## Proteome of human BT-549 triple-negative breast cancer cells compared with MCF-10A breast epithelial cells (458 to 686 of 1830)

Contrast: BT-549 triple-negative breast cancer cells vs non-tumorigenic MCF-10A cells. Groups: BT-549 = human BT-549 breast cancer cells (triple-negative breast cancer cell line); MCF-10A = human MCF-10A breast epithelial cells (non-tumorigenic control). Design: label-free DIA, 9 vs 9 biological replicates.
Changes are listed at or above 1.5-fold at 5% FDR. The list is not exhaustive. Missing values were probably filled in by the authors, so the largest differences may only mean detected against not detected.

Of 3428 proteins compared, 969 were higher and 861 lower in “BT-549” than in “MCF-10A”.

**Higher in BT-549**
* ACOT1 Acyl-coenzyme A thioesterase 1 [Q86TX2]	6.5x, 9/9 agree
* DTX3L E3 ubiquitin-protein ligase DTX3L [Q8TDB6]	6.5x, 9/9 agree
* DNAJB4 DnaJ homolog subfamily B member 4 [Q9UDY4]	6.4x, 9/9 agree
* RAB23 Ras-related protein Rab-23 [Q9ULC3]	6.4x, 9/9 agree
* NUDT1 Oxidized purine nucleoside triphosphate hydrolase [P36639]	6.4x, 9/9 agree
* PPP2R1B Serine/threonine-protein phosphatase 2A 65 kDa regulatory subunit A beta isoform [P30154]	6.3x, 9/9 agree
* ALCAM CD166 antigen [Q13740]	6.3x, 9/9 agree
* RAB32 Ras-related protein Rab-32 [Q13637]	6.3x, 9/9 agree
* GDI1 Rab GDP dissociation inhibitor alpha [P31150]	6.3x, 9/9 agree
* STMN3 Stathmin-3 [Q9NZ72]	6.3x, 9/9 agree
* DHFR Dihydrofolate reductase [P00374]	6.2x, 9/9 agree
* RRAS Ras-related protein R-Ras [P10301]	6.2x, 9/9 agree
* IFIT3 Interferon-induced protein with tetratricopeptide repeats 3 [O14879]	6.2x, 9/9 agree
* PLOD1 Procollagen-lysine,2-oxoglutarate 5-dioxygenase 1 [Q02809]	6.2x, 9/9 agree
* SLC4A7 Sodium bicarbonate cotransporter 3 [Q9Y6M7]	6.2x, 9/9 agree
* MICAL1 [F-actin]-monooxygenase MICAL1 [Q8TDZ2]	6.2x, 9/9 agree
* SERINC1 Serine incorporator 1 [Q9NRX5]	6.2x, 9/9 agree
* AAK1 AP2-associated protein kinase 1 [Q2M2I8]	6x, 9/9 agree
* SIRPA Tyrosine-protein phosphatase non-receptor type substrate 1 [P78324]	5.9x, 9/9 agree
* DOHH Deoxyhypusine hydroxylase [Q9BU89]	5.8x, 9/9 agree
* KIF4A Chromosome-associated kinesin KIF4A [O95239]	5.8x, 9/9 agree
* ASMTL Probable bifunctional dTTP/UTP pyrophosphatase/methyltransferase protein [O95671]	5.8x, 9/9 agree
* KIF23 Kinesin-like protein KIF23 [Q02241]	5.8x, 9/9 agree
* EPHA4 Ephrin type-A receptor 4 [P54764]	5.8x, 9/9 agree
* ELOVL5 Very long chain fatty acid elongase 5 [Q9NYP7]	5.7x, 9/9 agree
* SAMHD1 Deoxynucleoside triphosphate triphosphohydrolase SAMHD1 [Q9Y3Z3]	5.7x, 9/9 agree
* SIRT1 NAD-dependent protein deacetylase sirtuin-1 [Q96EB6]	5.7x, 9/9 agree
* STX12 Syntaxin-12 [Q86Y82]	5.6x, 9/9 agree
* PARP4 Protein mono-ADP-ribosyltransferase PARP4 [Q9UKK3]	5.6x, 9/9 agree
* ITCH E3 ubiquitin-protein ligase Itchy homolog [Q96J02]	5.6x, 9/9 agree
* CNN3 Calponin-3 [Q15417]	5.6x, 9/9 agree
* ZNF428 Zinc finger protein 428 [Q96B54]	5.6x, 9/9 agree
* RB1CC1 RB1-inducible coiled-coil protein 1 [Q8TDY2]	5.5x, 9/9 agree
* JUN Transcription factor Jun [P05412]	5.5x, 9/9 agree
* PRUNE2 Protein prune homolog 2 [Q8WUY3]	5.5x, 9/9 agree
* CSRP2 Cysteine and glycine-rich protein 2 [Q16527]	5.5x, 9/9 agree
* AMPD2 AMP deaminase 2 [Q01433]	5.4x, 9/9 agree
* CUL4B Cullin-4B [Q13620]	5.4x, 9/9 agree
* CBL E3 ubiquitin-protein ligase CBL [P22681]	5.4x, 9/9 agree
* NUDT4B/NUDT4 Diphosphoinositol polyphosphate phosphohydrolase NUDT4B [A0A024RBG1]	5.3x, 9/9 agree
* UTRN Utrophin [P46939]	5.3x, 9/9 agree
* ZW10 Centromere/kinetochore protein zw10 homolog [O43264]	5.3x, 9/9 agree
* EFEMP1 EGF-containing fibulin-like extracellular matrix protein 1 [Q12805]	5.3x, 9/9 agree
* CDC42EP1 Cdc42 effector protein 1 [Q00587]	5.3x, 9/9 agree
* BASP1 Brain acid soluble protein 1 [P80723]	5.3x, 9/9 agree
* RNF40 E3 ubiquitin-protein ligase BRE1B [O75150]	5.2x, 9/9 agree
* DBN1 Drebrin [Q16643]	5.2x, 9/9 agree
* FMR1 Fragile X messenger ribonucleoprotein 1 [Q06787]	5.2x, 9/9 agree
* UAP1 UDP-N-acetylhexosamine pyrophosphorylase [Q16222]	5.1x, 9/9 agree
* SERPINH1 Serpin H1 [P50454]	5.1x, 9/9 agree
* APOL2 Apolipoprotein L2 [Q9BQE5]	5.1x, 9/9 agree
* TBC1D13 TBC1 domain family member 13 [Q9NVG8]	5.1x, 9/9 agree
* OSMR Oncostatin-M-specific receptor subunit beta [Q99650]	5.1x, 9/9 agree
* CAP2 Adenylyl cyclase-associated protein 2 [P40123]	5x, 9/9 agree
* SUGP2 SURP and G-patch domain-containing protein 2 [Q8IX01]	5x, 9/9 agree
* MARCKS Myristoylated alanine-rich C-kinase substrate [P29966]	5x, 9/9 agree
* FSD1 Fibronectin type III and SPRY domain-containing protein 1 [Q9BTV5]	5x, 9/9 agree
* PTDSS2 Phosphatidylserine synthase 2 [Q9BVG9]	4.9x, 9/9 agree
* ABHD12 Lysophosphatidylserine lipase ABHD12 [Q8N2K0]	4.9x, 9/9 agree
* BACC1 BPTF-associated chromatin complex component 1 [Q8IXM2]	4.9x, 9/9 agree
* MICALL1 MICAL-like protein 1 [Q8N3F8]	4.9x, 9/9 agree
* UBE2H Ubiquitin-conjugating enzyme E2 H [P62256]	4.8x, 9/9 agree
* LPCAT1 Lysophosphatidylcholine acyltransferase 1 [Q8NF37]	4.8x, 9/9 agree
* DDAH1 N(G),N(G)-dimethylarginine dimethylaminohydrolase 1 [O94760]	4.8x, 9/9 agree
* SVIL Supervillin [O95425]	4.8x, 9/9 agree
* PDS5B Sister chromatid cohesion protein PDS5 homolog B [Q9NTI5]	4.7x, 9/9 agree
* L3HYPDH Trans-3-hydroxy-L-proline dehydratase [Q96EM0]	4.7x, 9/9 agree
* DNMBP Dynamin-binding protein [Q6XZF7]	4.7x, 9/9 agree
* NDRG3 Protein NDRG3 [Q9UGV2]	4.7x, 9/9 agree
* PDE1C Dual specificity calcium/calmodulin-dependent 3',5'-cyclic nucleotide phosphodiesterase 1C [Q14123]	4.7x, 9/9 agree
* OGA Protein O-GlcNAcase [O60502]	4.6x, 9/9 agree
* TXNRD1 Thioredoxin reductase 1, cytoplasmic [Q16881]	4.6x, 9/9 agree
* ERAP1 Endoplasmic reticulum aminopeptidase 1 [Q9NZ08]	4.6x, 9/9 agree
* LSM14B Protein LSM14 homolog B [Q9BX40]	4.6x, 9/9 agree
* TUBB2A Tubulin beta-2A chain [Q13885]	4.6x, 9/9 agree
* ZC2HC1A Zinc finger C2HC domain-containing protein 1A [Q96GY0]	4.6x, 9/9 agree
* NEK9 Serine/threonine-protein kinase Nek9 [Q8TD19]	4.6x, 9/9 agree
* CD109 CD109 antigen [Q6YHK3]	4.5x, 9/9 agree
* ARMCX3 Armadillo repeat-containing X-linked protein 3 [Q9UH62]	4.5x, 9/9 agree
* DDX20 Probable ATP-dependent RNA helicase DDX20 [Q9UHI6]	4.5x, 9/9 agree
* PRAF2 PRA1 family protein 2 [O60831]	4.5x, 9/9 agree
* IFIT2 Interferon-induced protein with tetratricopeptide repeats 2 [P09913]	4.5x, 9/9 agree
* SPG21 Maspardin [Q9NZD8]	4.5x, 9/9 agree
* UBE2C Ubiquitin-conjugating enzyme E2 C [O00762]	4.5x, 8/9 agree
* JMJD6 Bifunctional arginine demethylase and lysyl-hydroxylase JMJD6 [Q6NYC1]	4.5x, 9/9 agree
* SDCBP Syntenin-1 [O00560]	4.4x, 9/9 agree
* SUMF1 Formylglycine-generating enzyme [Q8NBK3]	4.4x, 9/9 agree
* COL4A1 Collagen alpha-1(IV) chain [P02462]	4.4x, 9/9 agree
* TBC1D15 TBC1 domain family member 15 [Q8TC07]	4.4x, 9/9 agree
* EHD2 EH domain-containing protein 2 [Q9NZN4]	4.4x, 9/9 agree
* CAMK2D Calcium/calmodulin-dependent protein kinase type II subunit delta [Q13557]	4.3x, 9/9 agree
* TXNDC9 Thioredoxin domain-containing protein 9 [O14530]	4.3x, 8/9 agree
* GPC6 Glypican-6 [Q9Y625]	4.3x, 9/9 agree
* SRPK2 SRSF protein kinase 2 [P78362]	4.2x, 9/9 agree
* ZC3HAV1L Zinc finger CCCH-type antiviral protein 1-like [Q96H79]	4.2x, 9/9 agree
* NUMBL Numb-like protein [Q9Y6R0]	4.2x, 9/9 agree
* B4GALT1 Beta-1,4-galactosyltransferase 1 [P15291]	4.2x, 9/9 agree
* SPECC1 Cytospin-B [Q5M775]	4.2x, 9/9 agree
* GMPPA Mannose-1-phosphate guanylyltransferase regulatory subunit alpha [Q96IJ6]	4.2x, 9/9 agree
* MAN1B1 Endoplasmic reticulum mannosyl-oligosaccharide 1,2-alpha-mannosidase [Q9UKM7]	4.2x, 9/9 agree
* FBN1 Fibrillin-1 [P35555]	4.2x, 9/9 agree
* NEMP1 Nuclear envelope integral membrane protein 1 [O14524]	4.2x, 9/9 agree
* KIF13B Kinesin-like protein KIF13B [Q9NQT8]	4.2x, 9/9 agree
* CLMP CXADR-like membrane protein [Q9H6B4]	4.2x, 9/9 agree
* GPRIN1 G protein-regulated inducer of neurite outgrowth 1 [Q7Z2K8]	4.1x, 9/9 agree
* SH3GLB2 Endophilin-B2 [Q9NR46]	4.1x, 9/9 agree
* STAG2 Cohesin subunit SA-2 [Q8N3U4]	4.1x, 9/9 agree
* IDH2 Isocitrate dehydrogenase [NADP], mitochondrial [P48735]	4.1x, 9/9 agree
* LAGE3 EKC/KEOPS complex subunit LAGE3 [Q14657]	4.1x, 9/9 agree
* ANXA11 Annexin A11 [P50995]	4.1x, 9/9 agree
* PATL1 Protein PAT1 homolog 1 [Q86TB9]	4.1x, 9/9 agree
* RIOX1 Ribosomal oxygenase 1 [Q9H6W3]	4.1x, 8/9 agree
* RBM3 RNA-binding protein 3 [P98179]	4.1x, 9/9 agree
* TK1 Thymidine kinase, cytosolic [P04183]	4.1x, 8/9 agree

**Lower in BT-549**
* PCCA Propionyl-CoA carboxylase alpha chain, mitochondrial [P05165]	4.7x, 9/9 agree
* S100A6 Protein S100-A6 [P06703]	4.7x, 9/9 agree
* FH Fumarate hydratase, mitochondrial [P07954]	4.7x, 9/9 agree
* ASS1 Argininosuccinate synthase [P00966]	4.7x, 9/9 agree
* ECH1 Delta(3,5)-Delta(2,4)-dienoyl-CoA isomerase, mitochondrial [Q13011]	4.6x, 9/9 agree
* CEP250 Centrosome-associated protein CEP250 [Q9BV73]	4.5x, 9/9 agree
* GLUD1 Glutamate dehydrogenase 1, mitochondrial [P00367]	4.5x, 9/9 agree
* SLC38A1 Sodium-coupled neutral amino acid symporter 1 [Q9H2H9]	4.5x, 9/9 agree
* KYNU Kynureninase [Q16719]	4.5x, 9/9 agree
* HADHA Trifunctional enzyme subunit alpha, mitochondrial [P40939]	4.5x, 9/9 agree
* MRPS2 Small ribosomal subunit protein uS2m [Q9Y399]	4.5x, 9/9 agree
* MYO6 Unconventional myosin-VI [Q9UM54]	4.5x, 9/9 agree
* CARS2 Probable cysteine--tRNA ligase, mitochondrial [Q9HA77]	4.4x, 9/9 agree
* SLC25A1 Tricarboxylate transport protein, mitochondrial [P53007]	4.4x, 9/9 agree
* ECI1 Enoyl-CoA delta isomerase 1, mitochondrial [P42126]	4.4x, 9/9 agree
* PALLD Palladin [Q8WX93]	4.4x, 9/9 agree
* MRPL19 Large ribosomal subunit protein bL19m [P49406]	4.3x, 9/9 agree
* ALDH1L2 Mitochondrial 10-formyltetrahydrofolate dehydrogenase [Q3SY69]	4.3x, 9/9 agree
* JUP Junction plakoglobin [P14923]	4.2x, 9/9 agree
* TXNRD2 Thioredoxin reductase 2, mitochondrial [Q9NNW7]	4.2x, 9/9 agree
* ECHS1 Enoyl-CoA hydratase, mitochondrial [P30084]	4.2x, 9/9 agree
* PTGES Prostaglandin E synthase [O14684]	4.2x, 9/9 agree
* S100A10 Protein S100-A10 [P60903]	4.2x, 9/9 agree
* BCCIP BRCA2 and CDKN1A-interacting protein [Q9P287]	4.1x, 9/9 agree
* SERPINB8 Serpin B8 [P50452]	4.1x, 9/9 agree
* MRPS9 Small ribosomal subunit protein uS9m [P82933]	4.1x, 9/9 agree
* SPTLC2 Serine palmitoyltransferase 2 [O15270]	4.1x, 9/9 agree
* MRPL30 Large ribosomal subunit protein uL30m [Q8TCC3]	4.1x, 9/9 agree
* PDHX Pyruvate dehydrogenase protein X component, mitochondrial [O00330]	4.1x, 9/9 agree
* HIBCH 3-hydroxyisobutyryl-CoA hydrolase, mitochondrial [Q6NVY1]	4.1x, 9/9 agree
* PNPO Pyridoxine-5'-phosphate oxidase [Q9NVS9]	4x, 9/9 agree
* NOL7 U3 small nucleolar RNA-associated protein NOL7 [Q9UMY1]	4x, 9/9 agree
* THYN1 Thymocyte nuclear protein 1 [Q9P016]	4x, 9/9 agree
* NDUFA9 NADH dehydrogenase [ubiquinone] 1 alpha subcomplex subunit 9, mitochondrial [Q16795]	4x, 9/9 agree
* NUDT19 Acyl-coenzyme A diphosphatase NUDT19 [A8MXV4]	3.9x, 9/9 agree
* SLC7A5 Large neutral amino acids transporter small subunit 1 [Q01650]	3.9x, 9/9 agree
* MRPL37 Large ribosomal subunit protein mL37 [Q9BZE1]	3.9x, 9/9 agree
* SLC25A12 Electrogenic aspartate/glutamate antiporter SLC25A12, mitochondrial [O75746]	3.9x, 9/9 agree
* RNPEP Aminopeptidase B [Q9H4A4]	3.8x, 9/9 agree
* MMAB Corrinoid adenosyltransferase MMAB [Q96EY8]	3.8x, 9/9 agree
* POLD1 DNA polymerase delta catalytic subunit [P28340]	3.8x, 9/9 agree
* MRPL11 Large ribosomal subunit protein uL11m [Q9Y3B7]	3.8x, 9/9 agree
* PLEC Plectin [Q15149]	3.8x, 9/9 agree
* GPD2 Glycerol-3-phosphate dehydrogenase, mitochondrial [P43304]	3.8x, 9/9 agree
* MRPL22 Large ribosomal subunit protein uL22m [Q9NWU5]	3.8x, 9/9 agree
* MRPS18A Large ribosomal subunit protein mL66 [Q9NVS2]	3.7x, 9/9 agree
* INF2 Inverted formin-2 [Q27J81]	3.7x, 9/9 agree
* SCARB1 Scavenger receptor class B member 1 [Q8WTV0]	3.7x, 9/9 agree
* MRPL40 Large ribosomal subunit protein mL40 [Q9NQ50]	3.7x, 9/9 agree
* SUCLA2 Succinate--CoA ligase [ADP-forming] subunit beta, mitochondrial [Q9P2R7]	3.7x, 9/9 agree
* FSCN1 Fascin [Q16658]	3.7x, 9/9 agree
* CPD Carboxypeptidase D [O75976]	3.7x, 9/9 agree
* EFL1 Elongation factor-like GTPase 1 [Q7Z2Z2]	3.7x, 9/9 agree
* ACSL3 Fatty acid CoA ligase Acsl3 [O95573]	3.7x, 9/9 agree
* PGM2 Phosphopentomutase [Q96G03]	3.6x, 9/9 agree
* BCAT2 Branched-chain-amino-acid aminotransferase, mitochondrial [O15382]	3.6x, 9/9 agree
* ALDH3A2 Aldehyde dehydrogenase family 3 member A2 [P51648]	3.6x, 9/9 agree
* ATP5F1E/ATP5F1EP2 ATP synthase F(1) complex subunit epsilon, mitochondrial [P56381]	3.6x, 9/9 agree
* CPT2 Carnitine O-palmitoyltransferase 2, mitochondrial [P23786]	3.6x, 9/9 agree
* ACAA2 3-ketoacyl-CoA thiolase, mitochondrial [P42765]	3.6x, 9/9 agree
* SYNE2 Nesprin-2 [Q8WXH0]	3.6x, 9/9 agree
* VDAC2 Non-selective voltage-gated ion channel VDAC2 [P45880]	3.6x, 9/9 agree
* ATP5PB ATP synthase peripheral stalk subunit b, mitochondrial [P24539]	3.6x, 9/9 agree
* NDUFA12 NADH dehydrogenase [ubiquinone] 1 alpha subcomplex subunit 12 [Q9UI09]	3.5x, 9/9 agree
* RIOK2 Serine/threonine-protein kinase RIO2 [Q9BVS4]	3.5x, 9/9 agree
* PTCD3 Small ribosomal subunit protein mS39 [Q96EY7]	3.5x, 9/9 agree
* MRPS15 Small ribosomal subunit protein uS15m [P82914]	3.5x, 9/9 agree
* SFXN1 Sideroflexin-1 [Q9H9B4]	3.5x, 9/9 agree
* ETFA Electron transfer flavoprotein subunit alpha, mitochondrial [P13804]	3.5x, 9/9 agree
* TANC1 Protein TANC1 [Q9C0D5]	3.5x, 9/9 agree
* OAT Ornithine aminotransferase, mitochondrial [P04181]	3.5x, 9/9 agree
* AK3 GTP:AMP phosphotransferase AK3, mitochondrial [Q9UIJ7]	3.5x, 9/9 agree
* DLAT Dihydrolipoyllysine-residue acetyltransferase component of pyruvate dehydrogenase complex, mitochondrial [P10515]	3.4x, 9/9 agree
* MRPL15 Large ribosomal subunit protein uL15m [Q9P015]	3.4x, 9/9 agree
* FAH Fumarylacetoacetase [P16930]	3.4x, 9/9 agree
* DHODH Dihydroorotate dehydrogenase (quinone), mitochondrial [Q02127]	3.4x, 9/9 agree
* FASN Fatty acid synthase [P49327]	3.4x, 9/9 agree
* SLC3A2 Amino acid transporter heavy chain SLC3A2 [P08195]	3.4x, 9/9 agree
* CAB39 Calcium-binding protein 39 [Q9Y376]	3.4x, 9/9 agree
* PTGR3 Prostaglandin reductase 3 [Q8N4Q0]	3.4x, 9/9 agree
* HSPA4L Heat shock 70 kDa protein 4L [O95757]	3.4x, 9/9 agree
* AK4 Adenylate kinase 4, mitochondrial [P27144]	3.3x, 9/9 agree
* NAT10 RNA cytidine acetyltransferase [Q9H0A0]	3.3x, 9/9 agree
* BPNT1 3'(2'),5'-bisphosphate nucleotidase 1 [O95861]	3.3x, 9/9 agree
* PDPR Pyruvate dehydrogenase phosphatase regulatory subunit, mitochondrial [Q8NCN5]	3.3x, 9/9 agree
* MRPS28 Small ribosomal subunit protein bS1m [Q9Y2Q9]	3.3x, 8/9 agree
* FOXRED1 FAD-dependent oxidoreductase domain-containing protein 1 [Q96CU9]	3.3x, 9/9 agree
* MRPS6 Small ribosomal subunit protein bS6m [P82932]	3.3x, 9/9 agree
* ATP5F1D ATP synthase F(1) complex subunit delta, mitochondrial [P30049]	3.3x, 9/9 agree
* ATP5PO ATP synthase peripheral stalk subunit OSCP, mitochondrial [P48047]	3.3x, 9/9 agree
* PFKM ATP-dependent 6-phosphofructokinase, muscle type [P08237]	3.3x, 9/9 agree
* SLC2A1 Solute carrier family 2, facilitated glucose transporter member 1 [P11166]	3.3x, 9/9 agree
* INTS3 Integrator complex subunit 3 [Q68E01]	3.3x, 7/9 agree
* HADH Hydroxyacyl-coenzyme A dehydrogenase, mitochondrial [Q16836]	3.3x, 9/9 agree
* ATP5F1B ATP synthase F(1) complex subunit beta, mitochondrial [P06576]	3.2x, 9/9 agree
* UQCRQ Cytochrome b-c1 complex subunit 8 [O14949]	3.2x, 9/9 agree
* ATP5ME ATP synthase F(0) complex subunit e, mitochondrial [P56385]	3.2x, 9/9 agree
* UTP6 U3 small nucleolar RNA-associated protein 6 homolog [Q9NYH9]	3.2x, 9/9 agree
* PDHB Pyruvate dehydrogenase E1 component subunit beta, mitochondrial [P11177]	3.2x, 9/9 agree
* PRKRA Interferon-inducible double-stranded RNA-dependent protein kinase activator A [O75569]	3.2x, 9/9 agree
* MIX23 Protein MIX23 [Q4VC31]	3.2x, 9/9 agree
* HSPD1 60 kDa heat shock protein, mitochondrial [P10809]	3.2x, 9/9 agree
* AFG3L2 Mitochondrial inner membrane m-AAA protease component AFG3L2 [Q9Y4W6]	3.2x, 9/9 agree
* LYAR Cell growth-regulating nucleolar protein [Q9NX58]	3.2x, 9/9 agree
* CTCF Transcriptional repressor CTCF [P49711]	3.2x, 9/9 agree
* CLTC Clathrin heavy chain 1 [Q00610]	3.2x, 9/9 agree
* MRPL12 Large ribosomal subunit protein bL12m [P52815]	3.1x, 9/9 agree
* ATP5F1C ATP synthase F(1) complex subunit gamma, mitochondrial [P36542]	3.1x, 9/9 agree
* CORO7 Coronin-7 [P57737]	3.1x, 9/9 agree
* GOT2 Aspartate aminotransferase, mitochondrial [P00505]	3.1x, 9/9 agree
* ASPSCR1 Tether containing UBX domain for GLUT4 [Q9BZE9]	3.1x, 9/9 agree
* MRPL53 Large ribosomal subunit protein mL53 [Q96EL3]	3.1x, 9/9 agree
* MRPL21 Large ribosomal subunit protein bL21m [Q7Z2W9]	3.1x, 9/9 agree
* NDUFA6 NADH dehydrogenase [ubiquinone] 1 alpha subcomplex subunit 6 [P56556]	3.1x, 9/9 agree
* THAP12 52 kDa repressor of the inhibitor of the protein kinase [O43422]	3.1x, 9/9 agree